# Transcriptional regulator, LysR family (PP_4539), Pseudomonas putida

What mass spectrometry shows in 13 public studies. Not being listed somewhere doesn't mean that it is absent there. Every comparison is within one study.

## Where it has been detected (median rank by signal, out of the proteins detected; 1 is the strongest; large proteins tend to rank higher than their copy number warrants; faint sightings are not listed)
- cultured cells [rank 1100 of 2000 (13 studies, middle half 1100 to 1200)]

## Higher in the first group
- 24 h vs 8 h in deepwell plates [Pseudomonas putida KT2440 engineered strain 2595]: 2× (n=3)
- 48 h vs 8 h in deepwell plates [Pseudomonas putida KT2440 engineered strain 2595]: 3.1× (n=3)
- CRISPRi PP_0368+PP_0751+PP_0813 vs control strain [Pseudomonas putida KT2440 CRISPRi strains engineered for isoprenol production]: 1.8× (n=3)
- CRISPRi PP_0751+PP_0814+PP_4189 vs control strain [Pseudomonas putida KT2440 CRISPRi strains engineered for isoprenol production]: 1.6× (n=3)